== Nuclear versus cytoplasmic fraction proteins in mock-infected human foreskin fibroblasts (1 to 236 of 3312) ==

Uninfected primary human foreskin fibroblasts carrying a non-targeting control construct were split into nuclear and cytoplasmic extracts with a commercial detergent-based kit. Comparing the two extracts shows which proteins are enriched in each compartment, a basis for tracking relocalization during herpes simplex virus 1 infection.

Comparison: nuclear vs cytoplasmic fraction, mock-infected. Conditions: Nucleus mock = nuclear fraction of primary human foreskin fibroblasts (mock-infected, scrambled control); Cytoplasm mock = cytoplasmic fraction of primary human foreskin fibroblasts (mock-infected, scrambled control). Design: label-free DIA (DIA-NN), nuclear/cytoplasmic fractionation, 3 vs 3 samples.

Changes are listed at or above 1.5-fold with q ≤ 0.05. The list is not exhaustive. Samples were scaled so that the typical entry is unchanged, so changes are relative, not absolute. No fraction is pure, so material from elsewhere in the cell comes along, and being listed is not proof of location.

Of 4242 proteins tested, 1851 were higher and 1461 lower in “Nucleus mock” than in “Cytoplasm mock”.

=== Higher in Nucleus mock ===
H4C1 (Histone H4) [P62805] [1100-fold, 3/3 agree]
H3-3A (Histone H3.3) [P84243] [730-fold, 3/3 agree]
H2AX/H2AC21 (Histone H2AX) [P16104] [660-fold, 3/3 agree]
H2BC26 (Histone H2B type 3-B) [Q8N257] [550-fold, 3/3 agree]
VIM (Vimentin) [P08670] [540-fold, 3/3 agree]
H2BC5/H2BC26/H2BC14 (Histone H2B type 1-D) [P58876] [530-fold, 3/3 agree]
H2AC21 (Histone H2A type 2-B) [Q8IUE6] [490-fold, 3/3 agree]
H2AC4/H2AC20/H2AC18/… (Histone H2A type 1-B/E) [P04908] [490-fold, 3/3 agree]
HNRNPC (Heterogeneous nuclear ribonucleoproteins C1/C2) [P07910] [410-fold, 3/3 agree]
LMNB1 (Lamin-B1) [P20700] [370-fold, 3/3 agree]
H1-5 (Histone H1.5) [P16401] [360-fold, 3/3 agree]
LMNB2 (Lamin-B2) [Q03252] [310-fold, 3/3 agree]
H1-0 (Histone H1.0) [P07305] [310-fold, 3/3 agree]
H1-2 (Histone H1.2) [P16403] [230-fold, 3/3 agree]
H1-4 (Histone H1.4) [P10412] [220-fold, 3/3 agree]
RBMX/RBMXL1 (RNA-binding motif protein, X chromosome) [P38159] [220-fold, 3/3 agree]
HP1BP3 (Heterochromatin protein 1-binding protein 3) [Q5SSJ5] [210-fold, 3/3 agree]
TMEM201 (Transmembrane protein 201) [Q5SNT2] [160-fold, 3/3 agree]
MATR3 (Matrin-3) [P43243] [150-fold, 3/3 agree]
NES (Nestin) [P48681] [120-fold, 3/3 agree]
DDX21 (Nucleolar RNA helicase 2) [Q9NR30] [120-fold, 3/3 agree]
LMNA (Prelamin-A/C) [P02545] [110-fold, 3/3 agree]
GNL3 (Guanine nucleotide-binding protein-like 3) [Q9BVP2] [110-fold, 3/3 agree]
SAFB (Scaffold attachment factor B1) [Q15424] [100-fold, 3/3 agree]
H2AZ1/H2AZ2 (Histone H2A.Z) [P0C0S5] [98-fold, 3/3 agree]
RBM14 (RNA-binding protein 14) [Q96PK6] [95-fold, 3/3 agree]
HNRNPL (Heterogeneous nuclear ribonucleoprotein L) [P14866] [93-fold, 3/3 agree]
BOP1 (Ribosome biogenesis protein BOP1) [Q14137] [87-fold, 3/3 agree]
SUN1 (SUN domain-containing protein 1) [O94901] [87-fold, 3/3 agree]
ZNF326 (DBIRD complex subunit ZNF326) [Q5BKZ1] [83-fold, 3/3 agree]
WDR36 (WD repeat-containing protein 36) [Q8NI36] [82-fold, 3/3 agree]
SFPQ (Splicing factor, proline- and glutamine-rich) [P23246] [78-fold, 3/3 agree]
WDR18 (WD repeat-containing protein 18) [Q9BV38] [75-fold, 3/3 agree]
ZFR (Zinc finger RNA-binding protein) [Q96KR1] [74-fold, 3/3 agree]
MYBBP1A (Myb-binding protein 1A) [Q9BQG0] [74-fold, 3/3 agree]
NOC4L (Nucleolar complex protein 4 homolog) [Q9BVI4] [73-fold, 3/3 agree]
DNTTIP2 (Deoxynucleotidyltransferase terminal-interacting protein 2) [Q5QJE6] [70-fold, 3/3 agree]
NOP58 (Nucleolar protein 58) [Q9Y2X3] [69-fold, 3/3 agree]
NUMA1 (Nuclear mitotic apparatus protein 1) [Q14980] [69-fold, 3/3 agree]
SAP18 (Histone deacetylase complex subunit SAP18) [O00422] [68-fold, 3/3 agree]
TPR (Nucleoprotein TPR) [P12270] [67-fold, 3/3 agree]
IMMT (MICOS complex subunit MIC60) [Q16891] [67-fold, 3/3 agree]
ADAR (Double-stranded RNA-specific adenosine deaminase) [P55265] [67-fold, 3/3 agree]
POLDIP3 (Polymerase delta-interacting protein 3) [Q9BY77] [66-fold, 3/3 agree]
RNPS1 (RNA-binding protein with serine-rich domain 1) [Q15287] [65-fold, 3/3 agree]
NONO (Non-POU domain-containing octamer-binding protein) [Q15233] [64-fold, 3/3 agree]
NAT10 (RNA cytidine acetyltransferase) [Q9H0A0] [63-fold, 3/3 agree]
THOC2 (THO complex subunit 2) [Q8NI27] [62-fold, 3/3 agree]
GTPBP4 (GTP-binding protein 4) [Q9BZE4] [61-fold, 3/3 agree]
NT5E (5'-nucleotidase) [P21589] [61-fold, 3/3 agree]
GATAD2A (Transcriptional repressor p66-alpha) [Q86YP4] [60-fold, 3/3 agree]
TP53BP1 (TP53-binding protein 1) [Q12888] [59-fold, 3/3 agree]
ARL6IP6 (ADP-ribosylation factor-like protein 6-interacting protein 6) [Q8N6S5] [58-fold, 3/3 agree]
ILF3 (Interleukin enhancer-binding factor 3) [Q12906] [57-fold, 3/3 agree]
SMARCD2 (SWI/SNF-related matrix-associated actin-dependent regulator of chromatin subfamily D member 2) [Q92925] [57-fold, 3/3 agree]
NOP56 (Nucleolar protein 56) [O00567] [56-fold, 3/3 agree]
GATAD2B (Transcriptional repressor p66-beta) [Q8WXI9] [55-fold, 3/3 agree]
RRP15 (RRP15-like protein) [Q9Y3B9] [54-fold, 3/3 agree]
H2AC20/H2AC18 (Histone H2A type 2-C) [Q16777] [54-fold, 3/3 agree]
DDX39A/DDX39B (ATP-dependent RNA helicase DDX39A) [O00148] [54-fold, 3/3 agree]
FBL (rRNA 2'-O-methyltransferase fibrillarin) [P22087] [53-fold, 3/3 agree]
BST1 (ADP-ribosyl cyclase/cyclic ADP-ribose hydrolase 2) [Q10588] [52-fold, 3/3 agree]
CNTNAP4 (Contactin-associated protein-like 4) [Q9C0A0] [50-fold, 3/3 agree]
SAMM50 (Sorting and assembly machinery component 50 homolog) [Q9Y512] [49-fold, 3/3 agree]
BCLAF1 (Bcl-2-associated transcription factor 1) [Q9NYF8] [49-fold, 3/3 agree]
CHCHD3 (MICOS complex subunit MIC19) [Q9NX63] [49-fold, 3/3 agree]
NEXN (Nexilin) [Q0ZGT2] [49-fold, 3/3 agree]
SYNE3 (Nesprin-3) [Q6ZMZ3] [48-fold, 3/3 agree]
PES1 (Pescadillo homolog) [O00541] [48-fold, 3/3 agree]
ERH (Enhancer of rudimentary homolog) [P84090] [48-fold, 3/3 agree]
MTX2 (Metaxin-2) [O75431] [47-fold, 3/3 agree]
GLYR1 (Cytokine-like nuclear factor N-PAC) [Q49A26] [47-fold, 3/3 agree]
TBL3 (Transducin beta-like protein 3) [Q12788] [47-fold, 3/3 agree]
HNRNPR (Heterogeneous nuclear ribonucleoprotein R) [O43390] [47-fold, 3/3 agree]
ILF2 (Interleukin enhancer-binding factor 2) [Q12905] [45-fold, 3/3 agree]
THOC6 (THO complex subunit 6) [Q86W42] [44-fold, 3/3 agree]
MFAP1 (Microfibrillar-associated protein 1) [P55081] [44-fold, 3/3 agree]
DMAP1 (DNA methyltransferase 1-associated protein 1) [Q9NPF5] [44-fold, 3/3 agree]
THRAP3 (Thyroid hormone receptor-associated protein 3) [Q9Y2W1] [43-fold, 3/3 agree]

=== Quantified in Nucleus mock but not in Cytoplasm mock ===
EBNA1BP2 (Probable rRNA-processing protein EBP2) [Q99848] [3/3 replicates]
DHX33 (ATP-dependent RNA helicase DHX33) [Q9H6R0] [3/3 replicates]
NGDN (Neuroguidin) [Q8NEJ9] [3/3 replicates]
IMP3 (U3 small nucleolar ribonucleoprotein protein IMP3) [Q9NV31] [3/3 replicates]
RPL7L1 (Ribosomal protein uL30-like) [Q6DKI1] [3/3 replicates]
NRM (Nurim) [Q8IXM6] [3/3 replicates]
MACROH2A2 (Core histone macro-H2A.2) [Q9P0M6] [3/3 replicates]
MAK16 (Protein MAK16 homolog) [Q9BXY0] [3/3 replicates]
TEX10 (Testis-expressed protein 10) [Q9NXF1] [3/3 replicates]
TOP2B (DNA topoisomerase 2-beta) [Q02880] [3/3 replicates]
UTP3 (Something about silencing protein 10) [Q9NQZ2] [3/3 replicates]
WDR43 (WD repeat-containing protein 43) [Q15061] [3/3 replicates]
NSA2 (Ribosome biogenesis protein NSA2 homolog) [O95478] [3/3 replicates]
NOL9 (Polynucleotide 5'-hydroxyl-kinase NOL9) [Q5SY16] [3/3 replicates]
CEBPZ (CCAAT/enhancer-binding protein zeta) [Q03701] [3/3 replicates]
RRP1 (Ribosomal RNA processing protein 1 homolog A) [P56182] [3/3 replicates]
DDX24 (ATP-dependent RNA helicase DDX24) [Q9GZR7] [3/3 replicates]
ZNF574 (Zinc finger protein 574) [Q6ZN55] [3/3 replicates]
SAFB2 (Scaffold attachment factor B2) [Q14151] [3/3 replicates]
BMS1 (Ribosome biogenesis protein BMS1 homolog) [Q14692] [3/3 replicates]
GSE1 (Genetic suppressor element 1) [Q14687] [3/3 replicates]
GATAD1 (GATA zinc finger domain-containing protein 1) [Q8WUU5] [3/3 replicates]
RCL1 (RNA 3'-terminal phosphate cyclase-like protein) [Q9Y2P8] [3/3 replicates]
SUGP2 (SURP and G-patch domain-containing protein 2) [Q8IX01] [3/3 replicates]
ZNF512 (Zinc finger protein 512) [Q96ME7] [3/3 replicates]
RBM34 (RNA-binding protein 34) [P42696] [3/3 replicates]
THOC1 (THO complex subunit 1) [Q96FV9] [3/3 replicates]
NOL10 (Nucleolar protein 10) [Q9BSC4] [3/3 replicates]
H1-1 (Histone H1.1) [Q02539] [3/3 replicates]
LLPH (Protein LLP homolog) [Q9BRT6] [3/3 replicates]
AATF (Protein AATF) [Q9NY61] [3/3 replicates]
FYTTD1 (UAP56-interacting factor) [Q96QD9] [3/3 replicates]
CARD19 (Caspase recruitment domain-containing protein 19) [Q96LW7] [3/3 replicates]
WDR75 (WD repeat-containing protein 75) [Q8IWA0] [3/3 replicates]
NOL7 (U3 small nucleolar RNA-associated protein NOL7) [Q9UMY1] [3/3 replicates]
TSPYL1 (Testis-specific Y-encoded-like protein 1) [Q9H0U9] [3/3 replicates]
RSL24D1 (Probable ribosome biogenesis protein RLP24) [Q9UHA3] [3/3 replicates]
MTA1 (Metastasis-associated protein MTA1) [Q13330] [3/3 replicates]
RPS19BP1 (Active regulator of SIRT1) [Q86WX3] [3/3 replicates]
TAF5 (Transcription initiation factor TFIID subunit 5) [Q15542] [3/3 replicates]
BCL7C (B-cell CLL/lymphoma 7 protein family member C) [Q8WUZ0] [3/3 replicates]
DDX31 (ATP-dependent DNA helicase DDX31) [Q9H8H2] [3/3 replicates]
MPHOSPH10 (U3 small nucleolar ribonucleoprotein protein MPP10) [O00566] [3/3 replicates]
PPHLN1 (Periphilin-1) [Q8NEY8] [3/3 replicates]
UTP14C/UTP14A (U3 small nucleolar RNA-associated protein 14 homolog C) [Q5TAP6] [3/3 replicates]
NKRF (NF-kappa-B-repressing factor) [O15226] [3/3 replicates]
EHMT2 (Histone-lysine N-methyltransferase EHMT2) [Q96KQ7] [3/3 replicates]
CCDC137 (Coiled-coil domain-containing protein 137) [Q6PK04] [3/3 replicates]
RRP8 (Ribosomal RNA-processing protein 8) [O43159] [3/3 replicates]
MYEF2 (Myelin expression factor 2) [Q9P2K5] [3/3 replicates]
NOP14 (Nucleolar protein 14) [P78316] [3/3 replicates]
ZC3H11A (Zinc finger CCCH domain-containing protein 11A) [O75152] [3/3 replicates]
THOC5 (THO complex subunit 5) [Q13769] [3/3 replicates]
ANAPC16 (Anaphase-promoting complex subunit 16) [Q96DE5] [3/3 replicates]
RIOX1 (Ribosomal oxygenase 1) [Q9H6W3] [3/3 replicates]
PAG1 (Phosphoprotein associated with glycosphingolipid-enriched microdomains 1) [Q9NWQ8] [3/3 replicates]
ZNF800 (Zinc finger protein 800) [Q2TB10] [3/3 replicates]
PHIP (PH-interacting protein) [Q8WWQ0] [3/3 replicates]
RBMXL1 (RNA binding motif protein, X-linked-like-1) [Q96E39] [3/3 replicates]
CCDC59 (Thyroid transcription factor 1-associated protein 26) [Q9P031] [3/3 replicates]
RPF1 (Ribosome production factor 1) [Q9H9Y2] [3/3 replicates]
REXO4 (RNA exonuclease 4) [Q9GZR2] [3/3 replicates]
EP400 (E1A-binding protein p400) [Q96L91] [3/3 replicates]
THOC7 (THO complex subunit 7) [Q6I9Y2] [3/3 replicates]
UTP11 (Probable U3 small nucleolar RNA-associated protein 11) [Q9Y3A2] [3/3 replicates]
MED14 (Mediator of RNA polymerase II transcription subunit 14) [O60244] [3/3 replicates]
POM121B/POM121C/POM121 (Putative nuclear envelope pore membrane protein POM 121B) [A6NF01] [3/3 replicates]
BPTF (Nucleosome-remodeling factor subunit BPTF) [Q12830] [3/3 replicates]
ZNF592 (Zinc finger protein 592) [Q92610] [3/3 replicates]
GPATCH8 (G patch domain-containing protein 8) [Q9UKJ3] [3/3 replicates]
ZNF346 (Zinc finger protein 346) [Q9UL40] [3/3 replicates]
RBM7 (RNA-binding protein 7) [Q9Y580] [3/3 replicates]
C1D (Nuclear nucleic acid-binding protein C1D) [Q13901] [3/3 replicates]
ZMYM4 (Zinc finger MYM-type protein 4) [Q5VZL5] [3/3 replicates]
VPS72 (Vacuolar protein sorting-associated protein 72 homolog) [Q15906] [3/3 replicates]
RGS19 (Regulator of G-protein signaling 19) [P49795] [3/3 replicates]
TMEM209 (Transmembrane protein 209) [Q96SK2] [3/3 replicates]
TTC7B (Tetratricopeptide repeat protein 7B) [Q86TV6] [3/3 replicates]
INTS6 (Integrator complex subunit 6) [Q9UL03] [3/3 replicates]

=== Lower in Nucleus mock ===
PEBP1 (Phosphatidylethanolamine-binding protein 1) [P30086] [49-fold, 3/3 agree]
GSTO1 (Glutathione S-transferase omega-1) [P78417] [43-fold, 3/3 agree]
UBE2V1 (Ubiquitin-conjugating enzyme E2 variant 1) [Q13404] [34-fold, 2/2 agree]
ALDOA (Fructose-bisphosphate aldolase A) [P04075] [27-fold, 3/3 agree]
PGLS (6-phosphogluconolactonase) [O95336] [27-fold, 3/3 agree]
FKBP1A (Peptidyl-prolyl cis-trans isomerase FKBP1A) [P62942] [27-fold, 3/3 agree]
ANXA4 (Annexin A4) [P09525] [27-fold, 3/3 agree]
S100A6 (Protein S100-A6) [P06703] [24-fold, 3/3 agree]
SRM (Spermidine synthase) [P19623] [24-fold, 3/3 agree]
S100A4 (Protein S100-A4) [P26447] [23-fold, 3/3 agree]
PARK7 (Parkinson disease protein 7) [Q99497] [23-fold, 3/3 agree]
GSDME (Gasdermin-E) [O60443] [22-fold, 2/2 agree]
GAPDH (Glyceraldehyde-3-phosphate dehydrogenase) [P04406] [22-fold, 3/3 agree]
ANXA5 (Annexin A5) [P08758] [21-fold, 3/3 agree]
MDH2 (Malate dehydrogenase, mitochondrial) [P40926] [21-fold, 3/3 agree]
ANXA1 (Annexin A1) [P04083] [21-fold, 3/3 agree]
TPI1 (Triosephosphate isomerase) [P60174] [20-fold, 3/3 agree]
NNMT (Nicotinamide N-methyltransferase) [P40261] [20-fold, 3/3 agree]
FKBP2 (Peptidyl-prolyl cis-trans isomerase FKBP2) [P26885] [19-fold, 3/3 agree]
RAP1GDS1 (Rap1 GTPase-GDP dissociation stimulator 1) [P52306] [19-fold, 2/2 agree]
ERP29 (Endoplasmic reticulum resident protein 29) [P30040] [19-fold, 3/3 agree]
TKT (Transketolase) [P29401] [19-fold, 3/3 agree]
SOD2 (Superoxide dismutase [Mn], mitochondrial) [P04179] [19-fold, 3/3 agree]
FABP3 (Fatty acid-binding protein, heart) [P05413] [18-fold, 3/3 agree]
TALDO1 (Transaldolase) [P37837] [18-fold, 3/3 agree]
PTPA (Serine/threonine-protein phosphatase 2A activator) [Q15257] [18-fold, 3/3 agree]
FDPS (Farnesyl pyrophosphate synthase) [P14324] [18-fold, 3/3 agree]
PLIN3 (Perilipin-3) [O60664] [18-fold, 3/3 agree]
CNPY2 (Protein canopy homolog 2) [Q9Y2B0] [18-fold, 3/3 agree]
SPR (Sepiapterin reductase) [P35270] [18-fold, 2/2 agree]
PAFAH1B3 (Platelet-activating factor acetylhydrolase IB subunit alpha1) [Q15102] [18-fold, 3/3 agree]
CHMP4A (Charged multivesicular body protein 4a) [Q9BY43] [17-fold, 2/2 agree]
UMPS (Uridine 5'-monophosphate synthase) [P11172] [17-fold, 2/2 agree]
SOD1 (Superoxide dismutase [Cu-Zn]) [P00441] [17-fold, 2/2 agree]
ENO1 (Alpha-enolase) [P06733] [17-fold, 3/3 agree]
GRHPR (Glyoxylate reductase/hydroxypyruvate reductase) [Q9UBQ7] [17-fold, 3/3 agree]
ABRACL (Costars family protein ABRACL) [Q9P1F3] [16-fold, 2/2 agree]
CNN2 (Calponin-2) [Q99439] [16-fold, 3/3 agree]
TXNRD1 (Thioredoxin reductase 1, cytoplasmic) [Q16881] [16-fold, 3/3 agree]
GSTP1 (Glutathione S-transferase P) [P09211] [16-fold, 3/3 agree]
ATL2 (Atlastin-2) [Q8NHH9] [16-fold, 2/2 agree]
WARS1 (Tryptophan--tRNA ligase, cytoplasmic) [P23381] [16-fold, 3/3 agree]
NAMPT (Nicotinamide phosphoribosyltransferase) [P43490] [16-fold, 3/3 agree]
HSPE1 (10 kDa heat shock protein, mitochondrial) [P61604] [16-fold, 3/3 agree]
TUBB4B (Tubulin beta-4B chain) [P68371] [16-fold, 3/3 agree]
ZYX (Zyxin) [Q15942] [16-fold, 3/3 agree]
TAGLN (Transgelin) [Q01995] [15-fold, 3/3 agree]
UGDH (UDP-glucose 6-dehydrogenase) [O60701] [15-fold, 3/3 agree]
UBXN1 (UBX domain-containing protein 1) [Q04323] [15-fold, 3/3 agree]
PPA2 (Inorganic pyrophosphatase 2, mitochondrial) [Q9H2U2] [15-fold, 2/2 agree]
TMA7 (Translation machinery-associated protein 7) [Q9Y2S6] [15-fold, 2/2 agree]
RTN4 (Reticulon-4) [Q9NQC3] [15-fold, 3/3 agree]
TBCB (Tubulin-folding cofactor B) [Q99426] [15-fold, 2/2 agree]
HEBP2 (Heme-binding protein 2) [Q9Y5Z4] [15-fold, 2/2 agree]
ME2 (NAD-dependent malic enzyme, mitochondrial) [P23368] [15-fold, 2/2 agree]
ALDH1A1 (Aldehyde dehydrogenase 1A1) [P00352] [15-fold, 3/3 agree]
PGAM1 (Phosphoglycerate mutase 1) [P18669] [15-fold, 3/3 agree]
CAPNS1 (Calpain small subunit 1) [P04632] [15-fold, 3/3 agree]
CRMP1/DPYSL3/DPYSL2 (Dihydropyrimidinase-related protein 1) [Q14194] [15-fold, 3/3 agree]
PPA1 (Inorganic pyrophosphatase) [Q15181] [14-fold, 3/3 agree]
HEXA (Beta-hexosaminidase subunit alpha) [P06865] [14-fold, 2/2 agree]
PANK4 (4'-phosphopantetheine phosphatase) [Q9NVE7] [14-fold, 2/2 agree]
NME2P1/NME2 (Putative nucleoside diphosphate kinase) [O60361] [14-fold, 3/3 agree]
ESD (S-formylglutathione hydrolase) [P10768] [14-fold, 3/3 agree]
LDHB (L-lactate dehydrogenase B chain) [P07195] [14-fold, 3/3 agree]
NQO1 (NAD(P)H dehydrogenase [quinone] 1) [P15559] [14-fold, 3/3 agree]
PTMA (Prothymosin alpha) [P06454] [14-fold, 3/3 agree]
UBE2N (Ubiquitin-conjugating enzyme E2 N) [P61088] [14-fold, 3/3 agree]
MDH1 (Malate dehydrogenase, cytoplasmic) [P40925] [14-fold, 3/3 agree]
CS (Citrate synthase, mitochondrial) [O75390] [14-fold, 3/3 agree]
PAFAH1B2 (Platelet-activating factor acetylhydrolase IB subunit alpha2) [P68402] [14-fold, 3/3 agree]
PPIA (Peptidyl-prolyl cis-trans isomerase A) [P62937] [14-fold, 3/3 agree]
TXN (Thioredoxin) [P10599] [14-fold, 3/3 agree]
LDHA (L-lactate dehydrogenase A chain) [P00338] [14-fold, 3/3 agree]
ANXA6 (Annexin A6) [P08133] [14-fold, 3/3 agree]
PEPD (Xaa-Pro dipeptidase) [P12955] [14-fold, 3/3 agree]
PGM1 (Phosphoglucomutase-1) [P36871] [13-fold, 3/3 agree]
NANS (N-acetylneuraminate-9-phosphate synthase) [Q9NR45] [13-fold, 2/2 agree]

Histones, lamins, hnRNPs and nucleolar and ribosome-biogenesis factors (DDX21, GNL3, UTP3, WDR43, MAK16) are strongly enriched in the nuclear extract, while glycolytic and pentose-phosphate enzymes, annexins and S100 proteins are enriched in the cytoplasmic one. Vimentin and nestin, intermediate filaments that wrap the nucleus, also concentrate in the nuclear extract, which is a crude nuclear fraction rather than purified nuclei.